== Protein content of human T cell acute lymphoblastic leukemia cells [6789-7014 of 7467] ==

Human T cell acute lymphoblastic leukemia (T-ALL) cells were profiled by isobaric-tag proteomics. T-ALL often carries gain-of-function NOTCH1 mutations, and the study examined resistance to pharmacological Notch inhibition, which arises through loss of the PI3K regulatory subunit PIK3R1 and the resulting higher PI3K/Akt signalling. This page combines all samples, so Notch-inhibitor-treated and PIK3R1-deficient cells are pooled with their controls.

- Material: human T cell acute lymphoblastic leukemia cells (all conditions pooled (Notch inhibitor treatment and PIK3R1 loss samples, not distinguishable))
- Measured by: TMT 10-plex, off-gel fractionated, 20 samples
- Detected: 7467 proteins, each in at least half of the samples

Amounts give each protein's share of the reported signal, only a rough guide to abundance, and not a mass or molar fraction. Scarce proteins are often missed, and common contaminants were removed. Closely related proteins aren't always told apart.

Rank	Symbol	Description	Share (ppm)
6789	SESN2	Sestrin-2	0.66
6790	NKD2	Protein naked cuticle homolog 2	0.66
6791	ZNF77	Zinc finger protein 77	0.65
6792	UVSSA	UV-stimulated scaffold protein A	0.65
6793	ACSL1	Long-chain-fatty-acid--CoA ligase 1	0.65
6794	LZTS1	Leucine zipper putative tumor suppressor 1	0.65
6795	MCM9	DNA helicase MCM9	0.65
6796	PTPRK	Receptor-type tyrosine-protein phosphatase kappa	0.65
6797	ANKRD16	Ankyrin repeat domain-containing protein 16	0.65
6798	GLT8D1	Glycosyltransferase 8 domain-containing protein 1	0.65
6799	PACS2	Phosphofurin acidic cluster sorting protein 2	0.65
6800	POLQ	DNA-directed DNA polymerase	0.65
6801	SMURF2	E3 ubiquitin-protein ligase SMURF2	0.64
6802	ZNF624	Zinc finger protein 624	0.64
6803	CEPT1	Choline/ethanolaminephosphotransferase 1	0.64
6804	GMIP	GEM-interacting protein	0.64
6805	TSPYL4	Testis-specific Y-encoded-like protein 4	0.63
6806	STARD10	START domain-containing protein 10	0.63
6807	ACPL2	2-phosphoxylose phosphatase 1	0.63
6808	PLEKHA3	Pleckstrin homology domain-containing family A member 3	0.63
6809	FAM161A	Protein FAM161A	0.63
6810	AMMECR1L	AMMECR1-like protein	0.62
6811	BNIP3L	BCL2/adenovirus E1B 19 kDa protein-interacting protein 3-like	0.62
6812	NLK	Mitogen-activated protein kinase	0.62
6813	CIBAR1	CBY1-interacting BAR domain-containing protein 1	0.62
6814	LSM11	U7 snRNA-associated Sm-like protein LSm11	0.62
6815	CLK4	Dual specificity protein kinase CLK4	0.62
6816	STYX	Serine/threonine/tyrosine-interacting protein	0.62
6817	KANK2	KN motif and ankyrin repeat domain-containing protein 2	0.62
6818	PCBP2	Poly(rC)-binding protein 2	0.61
6819	ZNF627	Zinc finger protein 627	0.61
6820	GAS2L1	GAS2-like protein 1	0.61
6821	BTBD8	BTB/POZ domain-containing protein 8	0.61
6822	FMNL2	Formin-like protein 2	0.61
6823	FGFR1	Fibroblast growth factor receptor	0.61
6824	MIB2	RING-type E3 ubiquitin transferase	0.61
6825	BICDL2	BICD family-like cargo adapter 2	0.61
6826	LRRCC1	Leucine-rich repeat and coiled-coil domain-containing protein 1	0.6
6827	TRMT44	Probable tRNA (uracil-O(2)-)-methyltransferase	0.6
6828	SNRNP25	Chromosome 16 open reading frame 33	0.6
6829	JOSD1	Ubiquitinyl hydrolase 1	0.6
6830	TTC31	Tetratricopeptide repeat protein 31	0.6
6831	ENSEMBL:ENSBTAP00000016046	(Bos taurus) similar to fibulin-1 C isoform 1	0.6
6832	TUBB1	Tubulin beta-1 chain	0.6
6833	E2F7	Transcription factor E2F7	0.6
6834	ZNF486	Zinc finger protein 486	0.6
6835	ZCCHC2	Zinc finger CCHC domain-containing protein 2	0.6
6836	DCLRE1C	Protein artemis	0.6
6837	GCNT1	Beta-1,3-galactosyl-O-glycosyl-glycoprotein beta-1,6-N-acetylglucosaminyltransferase	0.6
6838	SLAIN1	SLAIN motif-containing protein 1	0.6
6839	USP46	Ubiquitin carboxyl-terminal hydrolase 46	0.6
6840	USP6NL	USP6 N-terminal-like protein	0.6
6841	RRAGA	Ras-related GTP-binding protein A	0.59
6842	DPY19L1	Probable C-mannosyltransferase DPY19L1	0.59
6843	KXD1	KxDL motif-containing protein 1	0.59
6844	KCTD1	BTB/POZ domain-containing protein KCTD1	0.59
6845	PLEK	Pleckstrin	0.59
6846	DUSP14	Dual specificity protein phosphatase 14	0.59
6847	BTD	Biotinidase	0.59
6848	PPP1R37	Protein phosphatase 1 regulatory subunit 37	0.59
6849	TRIM68	E3 ubiquitin-protein ligase TRIM68	0.59
6850	ZMYM6	Zinc finger MYM-type protein 6	0.58
6851	MIIP	Migration and invasion-inhibitory protein	0.58
6852	KIAA1586	E3 SUMO-protein ligase KIAA1586	0.58
6853	UBE3D	E3 ubiquitin-protein ligase E3D	0.58
6854	RBFA	Putative ribosome-binding factor A, mitochondrial	0.58
6855	ODF2L	Protein BCAP	0.58
6856	RAB11FIP4	Rab11 family-interacting protein 4	0.58
6857	CDIN1	CDAN1-interacting nuclease 1	0.58
6858	FOXN3	Forkhead box protein N3	0.58
6859	PABPC1L2A	Polyadenylate-binding protein 1-like 2	0.58
6860	ZNF680	Zinc finger protein 680	0.58
6861	PMS2CL	Protein PMS2CL	0.57
6862	TULP3	Tubby-related protein 3	0.57
6863	ZNF747	Zinc finger protein 747	0.57
6864	TAF1B	TATA box-binding protein-associated factor RNA polymerase I subunit B	0.57
6865	ZNF440	Zinc finger protein 440	0.57
6866	ZKSCAN2	Zinc finger protein with KRAB and SCAN domains 2	0.57
6867	TMEM110-MUSTN1	Musculoskeletal embryonic nuclear protein 1	0.57
6868	TANC1	Protein TANC1	0.57
6869	CEP162	Centrosomal protein of 162 kDa	0.56
6870	C16orf54	Transmembrane protein C16orf54	0.56
6871	KRBA1	Protein KRBA1	0.56
6872	POTEKP	Putative beta-actin-like protein 3	0.56
6873	HDDC2	5'-deoxynucleotidase HDDC2	0.56
6874	CDCA7	Cell division cycle-associated protein 7	0.56
6875	KCTD21	BTB/POZ domain-containing protein KCTD21	0.56
6876	FASTKD1	FAST kinase domain-containing protein 1, mitochondrial	0.56
6877	ARMC5	Armadillo repeat-containing protein 5	0.56
6878	KDM4C	Lysine-specific demethylase 4C	0.56
6879	MTHFD2L	Bifunctional methylenetetrahydrofolate dehydrogenase/cyclohydrolase 2, mitochondrial	0.55
6880	PLA2G6	85/88 kDa calcium-independent phospholipase A2	0.55
6881	SERPINI1	Neuroserpin	0.55
6882	NHSL1	NHS-like protein 1	0.55
6883	ZNF585B	Zinc finger protein 585B	0.55
6884	THRA	Thyroid hormone receptor alpha	0.54
6885	EBF1	Transcription factor COE1	0.54
6886	PITPNC1	Cytoplasmic phosphatidylinositol transfer protein 1	0.54
6887	THBS1	Thrombospondin-1	0.54
6888	PRR3	Proline-rich protein 3	0.54
6889	POC1B	POC1 centriolar protein homolog B	0.54
6890	TTC7B	Tetratricopeptide repeat protein 7B	0.53
6891	ZSCAN18	Zinc finger and SCAN domain-containing protein 18	0.53
6892	KIAA0753	Protein moonraker	0.53
6893	S1PR4	Sphingosine 1-phosphate receptor 4	0.53
6894	WASHC2A	WASH complex subunit 2A	0.53
6895	FBXO42	F-box only protein 42	0.53
6896	MTG1	Mitochondrial GTPase 1	0.53
6897	MTRF1	Peptide chain release factor 1, mitochondrial	0.53
6898	QPCTL	Glutaminyl-peptide cyclotransferase-like protein	0.53
6899	ZNF579	Zinc finger protein 579	0.52
6900	RENBP	GlcNAc 2-epimerase	0.52
6901	ZNF615	Zinc finger protein 615	0.52
6902	RBAK	RB-associated KRAB zinc finger protein	0.52
6903	MAGI3	Membrane-associated guanylate kinase, WW and PDZ domain-containing protein 3	0.52
6904	LRIG3	Leucine-rich repeats and immunoglobulin-like domains protein 3	0.52
6905	SDHC	Succinate dehydrogenase cytochrome b560 subunit, mitochondrial	0.51
6906	SCOC	Short coiled-coil protein	0.51
6907	DCTN5	Dynactin subunit 5	0.51
6908	LRATD2	Protein LRATD2	0.51
6909	CLSTN3	Calsyntenin-3	0.51
6910	PRDM4	PR domain zinc finger protein 4	0.51
6911	PLEKHG2	Pleckstrin homology domain-containing family G member 2	0.51
6912	APOL1	Apolipoprotein L1	0.5
6913	FANCM	Fanconi anemia group M protein	0.5
6914	SCARF1	Scavenger receptor class F member 1	0.5
6915	RAPGEF2	Cyclic nucleotide ras GEF	0.5
6916	RUFY2	RUN and FYVE domain-containing protein 2	0.5
6917	ZNF549	Zinc finger protein 549	0.5
6918	ZBTB18	Zinc finger and BTB domain-containing protein 18	0.5
6919	FAM64A	Protein PIMREG	0.5
6920	DYNC2H1	Cytoplasmic dynein 2 heavy chain 1	0.5
6921	PAFAH2	Platelet-activating factor acetylhydrolase 2, cytoplasmic	0.5
6922	ATP13A3	Polyamine-transporting ATPase 13A3	0.5
6923	B4GALNT1	Beta-1,4 N-acetylgalactosaminyltransferase 1	0.49
6924	PEG10	Retrotransposon-derived protein PEG10	0.49
6925	MAPK6	Mitogen-activated protein kinase 6	0.49
6926	RTKN	Rhotekin	0.49
6927	SPNS1	Protein spinster homolog 1	0.49
6928	IRX1	Iroquois-class homeodomain protein IRX-1	0.49
6929	RIC1	Protein RIC1 homolog	0.49
6930	TRIM37	E3 ubiquitin-protein ligase TRIM37	0.49
6931	ATXN1	Ataxin-1	0.49
6932	TRMT12	tRNA wybutosine-synthesizing protein 2 homolog	0.49
6933	NRCAM	Neuronal cell adhesion molecule	0.48
6934	ZNF746	Zinc finger protein 746	0.48
6935	MAP3K6	Mitogen-activated protein kinase kinase kinase 6	0.48
6936	SOS2	Son of sevenless homolog 2	0.48
6937	OSBPL7	Oxysterol-binding protein-related protein 7	0.48
6938	MT-ND5	NADH-ubiquinone oxidoreductase chain 5	0.48
6939	HEXIM2	Protein HEXIM2	0.48
6940	TANGO6	Transport and Golgi organization protein 6 homolog	0.48
6941	DUSP16	Dual specificity protein phosphatase 16	0.48
6942	TTC7A	Tetratricopeptide repeat protein 7A	0.48
6943	PTK2	Focal adhesion kinase 1	0.48
6944	ZNF839	Zinc finger protein 839	0.47
6945	FANCA	Fanconi anemia group A protein	0.47
6946	KLF16	Krueppel-like factor 16	0.47
6947	FAM234A	Protein FAM234A	0.47
6948	TIAM1	Rho guanine nucleotide exchange factor TIAM1	0.47
6949	TCEA2	Transcription elongation factor A protein 2	0.47
6950	LSP1	Lymphocyte-specific protein 1	0.47
6951	ZNF765	Zinc finger protein 765	0.47
6952	YIF1B	Protein YIF1B	0.47
6953	TTL	Tubulin--tyrosine ligase	0.47
6954	AGPAT4	1-acyl-sn-glycerol-3-phosphate acyltransferase delta	0.47
6955	ANKRD39	Ankyrin repeat domain-containing protein 39	0.47
6956	ADAT3	Probable inactive tRNA-specific adenosine deaminase-like protein 3	0.47
6957	ODC1	Ornithine decarboxylase	0.46
6958	NDFIP1	NEDD4 family-interacting protein 1	0.46
6959	ZNF597	Zinc finger protein 597	0.46
6960	CFAP410	Cilia- and flagella-associated protein 410	0.46
6961	RTL10	Protein Bop	0.46
6962	TRIM8	E3 ubiquitin-protein ligase TRIM8	0.46
6963	TMEM160	Transmembrane protein 160	0.46
6964	DCLK2	Doublecortin and CaM kinase-like 2, isoform CRA_c	0.46
6965	ZNF444	Zinc finger protein 444	0.46
6966	MAGED4	Melanoma-associated antigen D4	0.45
6967	E2F1	Transcription factor E2F1	0.45
6968	POLH	DNA polymerase eta	0.45
6969	LZTS3	Leucine zipper putative tumor suppressor 3	0.45
6970	CREBZF	CREB/ATF bZIP transcription factor	0.45
6971	SAC3D1	SAC3 domain-containing protein 1	0.45
6972	MON1A	Vacuolar fusion protein MON1 homolog A	0.45
6973	TMEM134	Transmembrane protein 134	0.45
6974	PIK3R3	P3R3URF-PIK3R3 readthrough	0.45
6975	TTC21B	Tetratricopeptide repeat protein 21B	0.45
6976	PPTC7	Protein phosphatase PTC7 homolog	0.44
6977	ZNF84	Zinc finger protein 84	0.44
6978	RAB9B	Ras-related protein Rab-9B	0.44
6979	CEP70	Centrosomal protein of 70 kDa	0.44
6980	ASNSD1	Asparagine synthetase domain-containing protein 1	0.44
6981	INVS	Inversin	0.44
6982	ARHGAP10	Rho GTPase-activating protein 10	0.44
6983	DHX58	ATP-dependent RNA helicase DHX58	0.44
6984	RINL	Ras and Rab interactor-like protein	0.44
6985	DHRSX	Polyprenol dehydrogenase	0.44
6986	RIMS3	Regulating synaptic membrane exocytosis protein 3	0.44
6987	TNK2	Non-specific protein-tyrosine kinase	0.43
6988	MDM2	E3 ubiquitin-protein ligase Mdm2	0.43
6989	ARHGEF12	Rho guanine nucleotide exchange factor 12	0.43
6990	POU3F2	POU domain, class 3, transcription factor 2	0.43
6991	ZC4H2	Zinc finger C4H2 domain-containing protein	0.43
6992	FRMD6	FERM domain-containing protein 6	0.43
6993	CEP295	Centrosomal protein of 295 kDa	0.43
6994	STIL	SCL-interrupting locus protein	0.43
6995	ARSA	Arylsulfatase A	0.43
6996	RGS12	Regulator of G-protein signaling 12	0.43
6997	ZBTB5	Zinc finger and BTB domain-containing protein 5	0.43
6998	CARD8	Caspase recruitment domain-containing protein 8	0.43
6999	HNF4G	Hepatocyte nuclear factor 4-gamma	0.42
7000	ZNF331	Zinc finger protein 331	0.42
7001	MINPP1	Multiple inositol polyphosphate phosphatase 1	0.42
7002	RC3H2	Roquin-2	0.42
7003	PRPF40B	PRP40 pre-mRNA processing factor 40 homolog B (Yeast), isoform CRA_a	0.42
7004	JPH1	Junctophilin-1	0.42
7005	ZNF345	Zinc finger protein 345	0.42
7006	RUBCN	Run domain Beclin-1-interacting and cysteine-rich domain-containing protein	0.42
7007	CHRNA5	Neuronal acetylcholine receptor subunit alpha-5	0.42
7008	RSPRY1	RING finger and SPRY domain-containing protein 1	0.41
7009	NEXN	Nexilin	0.41
7010	SUMF1	Formylglycine-generating enzyme	0.41
7011	EVPL	Envoplakin	0.41
7012	ZNRF1	E3 ubiquitin-protein ligase ZNRF1	0.41
7013	NGRN	Neugrin	0.41
7014	HYCC1	Hyccin	0.41